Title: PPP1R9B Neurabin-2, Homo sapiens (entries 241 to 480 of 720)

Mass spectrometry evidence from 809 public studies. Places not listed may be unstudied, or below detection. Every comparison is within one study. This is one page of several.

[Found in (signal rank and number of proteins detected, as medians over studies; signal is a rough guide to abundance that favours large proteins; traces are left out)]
- pericytes (Homo sapiens with Severe acute respiratory syndrome coronavirus 2); no. 2600 of 6500 (1 study)
- neural stem cells; no. 3000 of 8400 (2 studies, 2900 to 3100)
- A549 cells; no. 2600 of 6500 (19 studies, middle half 2100 to 3100)
- Mono-Mac-6 cells; no. 2500 of 6000 (1 study)
- A549-ACE2 cells (Homo sapiens with Severe acute respiratory syndrome coronavirus 2); no. 2500 of 6000 (2 studies, 2100 to 2900)
- H460 cells; no. 2300 of 4800 (2 studies, 990 to 3500)
- kidney cortex; no. 2600 of 6200 (1 study)
- skin; no. 2100 of 4200 (4 studies, 1300 to 2600)
- cholangiocytes; no. 2800 of 7500 (1 study)
- MM6 cells; no. 2500 of 5900 (1 study)
- lung; no. 2500 of 5800 (5 studies, 2000 to 3000)
- pericytes (Homo sapiens with Human immunodeficiency virus 1 with Severe acute respiratory syndrome coronavirus 2); no. 2700 of 6500 (1 study)
- HFF-1 cells; no. 2300 of 4700 (4 studies, 1700 to 3100)
- kidney organoids; no. 2100 of 3800 (2 studies, 1900 to 2200)
- iPSC-derived macrophages; no. 2200 of 4500 (4 studies, 1500 to 4400)
- HEL cells; no. 2500 of 5500 (1 study)
- giant cell tumor of bone cells; no. 2800 of 7000 (1 study)
- A549-ACE2 cells; no. 2600 of 6000 (2 studies, 2000 to 3200)
- PLB-985 cells; no. 2600 of 5900 (1 study)
- HFF-1 cells (Homo sapiens with Monkeypox virus); no. 1800 of 3000 (1 study)
- bone marrow mesenchymal stromal cells; no. 2300 of 4800 (2 studies, 2300 to 2400)
- frontal lobe; no. 1800 of 2900 (1 study)
- HMy2.C1R cells; no. 3000 of 7700 (1 study)
- BLM cells; no. 3000 of 7700 (1 study)
- dorsolateral prefrontal cortex; no. 1800 of 2800 (1 study)
- SK-N-BE(2) cells; no. 2700 of 6600 (2 studies, 1900 to 3600)
- NLF cells; no. 2000 of 3600 (1 study)
- hepatic stellate cells; no. 2700 of 6400 (1 study)
- pancreatic cancer cells; no. 2700 of 6300 (3 studies, 2700 to 2800)
- LGG275 astrocytoma cells; no. 2500 of 5300 (1 study)
- melanoma tumor; no. 1800 of 2700 (1 study)
- mitral valve; no. 1900 of 3000 (1 study)
- RMG-1 cells; no. 1700 of 2500 (1 study)
- iPSC-derived midbrain dopaminergic neurons; no. 2800 of 6800 (2 studies, 2400 to 3300)
- NCI-H1568 cells; no. 2900 of 7200 (1 study)
- MCF7 cells; no. 2800 of 6600 (15 studies, middle half 2200 to 3100)
- OVCAR-8 cells; no. 2700 of 6300 (2 studies, 2300 to 3200)
- SIG-M5 cells; no. 2600 of 5800 (1 study)
- K029A cells; no. 2800 of 6600 (1 study)
- HL-60 cells; no. 2600 of 5500 (4 studies, 1900 to 3300)
- RERF-LC-KJ cells; no. 2000 of 3300 (1 study)
- pancreatic islets; no. 2500 of 5200 (2 studies, 1900 to 3200)
- dental pulp stem cells; no. 2300 of 4400 (1 study)
- renal proximal tubular epithelial cells; no. 3000 of 7500 (1 study)
- HEK293 cells; no. 2900 of 7100 (29 studies, middle half 2500 to 3700)
- A431 cells; no. 3100 of 8000 (2 studies, 2700 to 3500)
- THP-1 cells (Homo sapiens with Semliki Forest virus); no. 2500 of 4900 (1 study)
- PSN1 cells; no. 3300 of 8900 (1 study)
- AsPC-1 cells; no. 2900 of 6700 (1 study)
- CHME3 cells; no. 2200 of 3800 (1 study)
- SKOV3-IP1 cells; no. 2800 of 6300 (1 study)
- VCaP cells; no. 3000 of 7100 (1 study)
- SK-BR-3 cells; no. 2600 of 5700 (2 studies, 2300 to 2900)
- myoblasts; no. 2000 of 3400 (1 study)
- melanoma; no. 3000 of 7400 (2 studies, 2700 to 3400)
- aortic smooth muscle cells; no. 2600 of 5300 (1 study)
- SU.86.86 cells; no. 3100 of 7900 (1 study)
- T47D cells; no. 2700 of 5700 (4 studies, 2300 to 3200)
- OCI-Ly1 cells; no. 3100 of 7900 (1 study)
- articular chondrocytes; no. 3000 of 7200 (1 study)
- intrahepatic cholangiocarcinoma cell lines; no. 1800 of 2700 (1 study)
- MM.1S cells; no. 2900 of 6800 (5 studies, 1800 to 3300)
- BT-549 cells; no. 3000 of 7000 (3 studies, 2500 to 4200)
- coronary artery smooth muscle cells; no. 2200 of 3600 (2 studies, 2000 to 2300)
- LNCaP cells; no. 3400 of 8800 (1 study)
- epidermal keratinocytes; no. 2100 of 3400 (2 studies, 1600 to 2600)
- Caco-2 cells; no. 3000 of 6800 (3 studies, 2600 to 3000)
- SW480 cells; no. 3000 of 6900 (7 studies, 1300 to 4900)
- adrenal gland; no. 3000 of 6900 (2 studies, 2700 to 3300)
- A549 cells (Homo sapiens with Influenza B virus); no. 2600 of 5300 (1 study)
- 1321N1 cells; no. 3800 of 11000 (1 study)
- Ramos cells; no. 3000 of 6800 (1 study)
- cultured cancer cells; no. 3400 of 8300 (1 study)
- blood neutrophils; no. 2300 of 4000 (6 studies, 61 to 3000)
- memory T cells; no. 2700 of 5500 (1 study)
- keratinocytes; no. 2300 of 3800 (1 study)
- liver sinusoidal endothelial cells; no. 3100 of 6800 (1 study)
- HEK293T cells (Homo sapiens with Severe acute respiratory syndrome coronavirus 2); no. 2700 of 5200 (1 study)
- SK-OV-3 cells; no. 2100 of 3300 (2 studies, 1000 to 3200)
- RPTEC/TERT1 cells; no. 2300 of 4000 (1 study)
- D283 Med cells; no. 3600 of 9600 (1 study)
- kidney; no. 3000 of 6400 (1 study)
- oral squamous cell carcinoma; no. 2500 of 4600 (1 study)
- embryonic stem cells; no. 3600 of 9300 (2 studies, 2600 to 4600)
- A375 cells; no. 2900 of 6100 (11 studies, middle half 2600 to 3000)
- umbilical vein endothelial cells; no. 2800 of 5600 (2 studies, 2400 to 3200)
- renal proximal tubular epithelial cells (Homo sapiens with BK polyomavirus); no. 3200 of 7500 (1 study)
- pericytes; no. 3000 of 6500 (1 study)
- urinary bladder; no. 2500 of 4600 (1 study)
- lung tumor; no. 2800 of 5700 (4 studies, 1200 to 3300)
- iPSC-derived astrocytes; no. 3100 of 6800 (4 studies, 1600 to 4600)
- skin tumor; no. 3100 of 6500 (1 study)
- MDA-MB-468 cells; no. 3100 of 6700 (3 studies, 2700 to 3500)
- KGN cells; no. 2400 of 4100 (3 studies, 2300 to 3200)
- DLD-1 cells; no. 3600 of 8900 (3 studies, 3000 to 4300)
- AML blasts; no. 2700 of 5000 (1 study)
- BeWo b30 cells; no. 2400 of 4000 (1 study)
- SK-MEL-147 cells; no. 3400 of 8000 (1 study)
- lung microvascular endothelial cells; no. 2600 of 4600 (1 study)
- colon; no. 2600 of 4800 (3 studies, 2500 to 4100)
- bronchial epithelial cells; no. 2800 of 5500 (1 study)
- EA.hy926 cells; no. 3400 of 7900 (2 studies, 2800 to 4000)
- A549 cells (Homo sapiens with Human adenovirus C serotype 5); no. 2900 of 5600 (1 study)
- Panc 10.05 cells; no. 2800 of 5500 (1 study)
- A375R cells; no. 2900 of 5600 (1 study)
- myoblasts (Homo sapiens with Zika virus); no. 2200 of 3300 (1 study)
- lung adenocarcinoma cells; no. 3300 of 7100 (2 studies, 2400 to 4200)
- iPSC-derived endothelial cells; no. 3200 of 6700 (1 study)
- PC-3 cells; no. 3300 of 7200 (6 studies, 2600 to 4400)
- granulosa cells; no. 2800 of 5200 (2 studies, 2300 to 3300)
- SNU-423 cells; no. 3200 of 6600 (1 study)
- craniopharyngioma; no. 2800 of 5300 (1 study)
- iPSC-derived myoblasts; no. 3000 of 5700 (1 study)
- GAMG cells; no. 3300 of 7000 (2 studies, 2600 to 3900)
- BE(2)-C cells; no. 3400 of 7400 (1 study)
- KM12L4a cells; no. 3000 of 5600 (1 study)
- T-REx-293 cells; no. 3300 of 7100 (2 studies, 2900 to 3800)
- urothelial cells; no. 3400 of 7500 (1 study)
- bladder cancer cell lines; no. 2800 of 4900 (1 study)
- breast tumor; no. 3000 of 5800 (2 studies, 2300 to 3800)
- SaOS-2 cells; no. 2900 of 5400 (2 studies, 1500 to 4400)
- trophoblast stem cells; no. 2900 of 5200 (2 studies, 2000 to 3800)
- U1 cells (Homo sapiens with Human immunodeficiency virus 1); no. 3200 of 6400 (1 study)
- GP2d cells; no. 3200 of 6200 (1 study)
- 293T cells; no. 3500 of 7600 (1 study)
- 293T cells (Homo sapiens with Severe acute respiratory syndrome coronavirus 2); no. 3500 of 7600 (1 study)
- HEK293T cells; no. 3400 of 7200 (18 studies, middle half 2700 to 3800)
- Calu-3 cells; no. 3500 of 7400 (2 studies, 2700 to 4200)
- HPNE cells; no. 2900 of 4900 (1 study)
- NCI-H1975 cells; no. 3600 of 7900 (1 study)
- urothelial tumoroids; no. 2500 of 3800 (1 study)
- AC16 cells (Homo sapiens with Severe acute respiratory syndrome coronavirus 2); no. 2700 of 4400 (1 study)
- HUVEC; no. 3500 of 7500 (4 studies, 3300 to 3800)
- DKFZ-BT40 cells; no. 3100 of 5600 (1 study)
- urothelial cells (Homo sapiens with BK polyomavirus); no. 3600 of 7500 (1 study)
- CaOV3 cells; no. 2900 of 5000 (1 study)
- Calu-3 cells (Homo sapiens with Severe acute respiratory syndrome coronavirus 2); no. 3600 of 7400 (3 studies, 3000 to 4400)
- bronchial epithelial cells (Homo sapiens with Severe acute respiratory syndrome-related coronavirus); no. 3000 of 5400 (1 study)
- IGROV1 cells; no. 3000 of 5200 (1 study)
- naive T cells; no. 3000 of 5400 (1 study)
- HFFF-TERT fibroblasts (Homo sapiens with Human betaherpesvirus 5); no. 3300 of 6200 (1 study)
- coronary artery endothelial cells; no. 2600 of 3900 (2 studies, 1900 to 3300)
- OVCAR-3 cells; no. 3900 of 8700 (2 studies, 3000 to 4700)
- T-ALL cells; no. 2900 of 4800 (2 studies, 1300 to 4400)
- bronchial epithelial cells (Homo sapiens with Severe acute respiratory syndrome coronavirus 2); no. 3100 of 5400 (1 study)
- Caco-2 cells (Homo sapiens with Severe acute respiratory syndrome coronavirus 2); no. 3000 of 5200 (3 studies, 2600 to 3300)
- MFM223 and MDA-MB-231 cells; no. 3500 of 6900 (1 study)
- SEM cells; no. 3800 of 8100 (1 study)
- H1299 cells; no. 3700 of 7500 (2 studies, 3000 to 4400)
- ovarian carcinoma; no. 2800 of 4400 (1 study)
- NCI-H660 cells; no. 4100 of 9500 (1 study)
- gastric cancer cell lines; no. 3700 of 7500 (1 study)
- LPS141 cells; no. 3500 of 6600 (1 study)
- HT-29 cells; no. 3900 of 8300 (4 studies, 2800 to 6200)
- Jurkat cells; no. 3600 of 7100 (10 studies, middle half 2800 to 4000)
- HFF-1 cells (Homo sapiens with Human betaherpesvirus 5); no. 3000 of 5100 (1 study)
- substantia nigra; no. 3000 of 5000 (2 studies, 2700 to 3300)
- peripheral blood leukemia cells; no. 3200 of 5600 (3 studies, 3100 to 3900)
- MelJuSo cells; no. 3500 of 6700 (1 study)
- differentiated neural progenitor cells; no. 3300 of 5900 (1 study)
- cardiac endothelial cells; no. 3900 of 8400 (1 study)
- MCF10A cells; no. 3600 of 7200 (5 studies, 2800 to 4800)
- CD4+ CAR-T cells; no. 3100 of 5100 (1 study)
- nasal mucosa; no. 2700 of 4000 (1 study)
- skull; no. 3100 of 5100 (1 study)
- 22Rv1 cells; no. 3100 of 5200 (5 studies, 2000 to 3400)
- peripheral blood AML blasts; no. 3200 of 5500 (1 study)
- HPAC cells; no. 3400 of 6100 (1 study)
- neural progenitor cells; no. 3700 of 7300 (3 studies, 3000 to 5000)
- HaCaT cells; no. 4000 of 8400 (3 studies, 3500 to 4300)
- OKF6/TERT1 cells; no. 2800 of 4100 (1 study)
- patient-derived tumoroids; no. 3600 of 6600 (1 study)
- dermal lymphatic endothelial cells; no. 3000 of 4600 (1 study)
- KM12C cells; no. 3600 of 6800 (1 study)
- ovarian tumor; no. 3800 of 7300 (3 studies, 1600 to 6100)
- osteosarcoma cells; no. 3700 of 7100 (1 study)
- dentate gyrus; no. 3100 of 4900 (1 study)
- A549-ACE2 cells (Homo sapiens with Severe acute respiratory syndrome-related coronavirus); no. 3300 of 5700 (1 study)
- exocrine pancreas; no. 3600 of 6700 (1 study)
- NCI-H23 cells; no. 3500 of 6100 (2 studies, 1900 to 5000)
- PANC-1 cells; no. 3800 of 7200 (4 studies, 1900 to 5400)
- BT40 cells; no. 3000 of 4600 (1 study)
- Ewing sarcoma cells; no. 3800 of 7300 (1 study)
- esophagus; no. 3400 of 5900 (2 studies, 3200 to 3700)
- kidney endothelial cells; no. 4100 of 8500 (1 study)
- SK-MEL-239 cells; no. 3100 of 4700 (1 study)
- occipital artery; no. 2900 of 4200 (1 study)
- H441 cells; no. 3900 of 7600 (3 studies, 900 to 4600)
- OPM-2 cells; no. 4000 of 8100 (1 study)
- blood outgrowth endothelial cells; no. 4100 of 8300 (1 study)
- Huh7 cells (Homo sapiens with Severe acute respiratory syndrome coronavirus 2); no. 3900 of 7600 (1 study)
- brain endothelial cells; no. 4100 of 8500 (1 study)
- tumor pericytes; no. 3400 of 5600 (1 study)
- acute myeloid leukemia cells; no. 3000 of 4300 (1 study)
- Hep3B2.1-7 cells; no. 3700 of 6600 (1 study)
- skull bone marrow; no. 3000 of 4300 (1 study)
- liver endothelial cells; no. 4200 of 8400 (1 study)
- lung endothelial cells; no. 4200 of 8500 (1 study)
- pelvis; no. 3400 of 5400 (1 study)
- HUVEC-CS cells; no. 3500 of 5900 (1 study)
- iPSC-derived cardiomyocytes; no. 3700 of 6500 (3 studies, 2700 to 4500)
- retinal pigment epithelium; no. 3900 of 7100 (1 study)
- SK-MEL-2 cells; no. 4100 of 8000 (1 study)
- pelvis bone marrow; no. 3400 of 5500 (1 study)
- endothelial colony forming cells; no. 4300 of 8300 (1 study)
- transplanted colon organoids; no. 3800 of 6700 (1 study)
- HaCaT cells (Homo sapiens with Human alphaherpesvirus 1); no. 3600 of 5800 (1 study)
- aortic endothelial cells; no. 4300 of 8600 (1 study)
- Ishikawa cells; no. 3500 of 5400 (2 studies, 2500 to 4400)
- OVSAHO cells; no. 3300 of 5000 (1 study)
- DKFZ-BT66 cells; no. 3600 of 5700 (1 study)
- HFFF-TERT fibroblasts (Homo sapiens with human cytomegalovirus); no. 3600 of 5800 (1 study)
- trophectoderm-like cells; no. 4400 of 8600 (1 study)
- vertebra; no. 3600 of 5700 (1 study)
- T24 cells; no. 4200 of 7700 (2 studies, 4000 to 4500)
- pancreas; no. 3800 of 6300 (2 studies, 3500 to 4100)
- Huh7 cells; no. 4200 of 7500 (8 studies, middle half 3900 to 5300)
- HepG2 cells; no. 4200 of 7700 (11 studies, middle half 3600 to 4500)
- HAP1 cells; no. 4100 of 7100 (10 studies, middle half 3000 to 4400)
- LM3 cells; no. 3600 of 5300 (1 study)
- Flp-In 293 cells; no. 4300 of 7700 (1 study)
- head and neck squamous cell carcinoma tumor; no. 4700 of 9200 (1 study)
- HEK293 Flp-In cells; no. 4500 of 8400 (1 study)
- OECM-1 cells; no. 4000 of 6700 (1 study)
- SW620 cells; no. 4200 of 7300 (2 studies, 4100 to 4400)
- A673 cells; no. 3800 of 5900 (2 studies, 3400 to 4200)
- PNT1A cells; no. 3600 of 5300 (1 study)
- gingival fibroblasts (Homo sapiens with Human alphaherpesvirus 1); no. 3600 of 5200 (1 study)
- U-87 MG cells; no. 4500 of 7900 (2 studies, 3600 to 5400)
- brain organoids (Homo sapiens with Oropouche virus); no. 3600 of 5200 (1 study)
- colorectal cancer organoids; no. 4000 of 6200 (1 study)
- NCI-H2030 cells; no. 4000 of 6200 (1 study)
- KM12SM cells; no. 4200 of 6700 (1 study)
- lymphoma cell lines; no. 4900 of 9100 (1 study)
- iPSC-derived cardiac cells; no. 4200 of 6800 (1 study)
- induced pluripotent stem cells; no. 4500 of 7800 (5 studies, 480 to 6400)
- liver metastasis; no. 4300 of 7000 (1 study)
- liver; no. 4400 of 7000 (3 studies, 3000 to 4500)
- colon organoids; no. 4500 of 7500 (1 study)
- myocardium; no. 4100 of 6000 (1 study)